# PF3D7_1203100 (Uncharacterized protein), Plasmodium falciparum [Q8I614]

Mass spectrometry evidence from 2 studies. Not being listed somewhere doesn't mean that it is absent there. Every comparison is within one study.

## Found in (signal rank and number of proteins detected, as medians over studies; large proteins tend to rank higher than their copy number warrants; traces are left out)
gametocytes	rank 2300 of 4700 (1 study)
cultured cells	rank 2200 of 3500 (1 study)

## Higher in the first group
GID2 knockout vs wild type [Plasmodium falciparum parasites in cultured human red blood cells, whole cell lysate]: 2.1× (n=5)
DPL deletion vs wild type, day 9 [Plasmodium falciparum IGP2 gametocytes in cultured human red blood cells]: 1.9× (n=4)

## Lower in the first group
GD1 knockout vs wild type, day 5 [Plasmodium falciparum gametocytes in cultured human red blood cells]: 1.9× (n=5)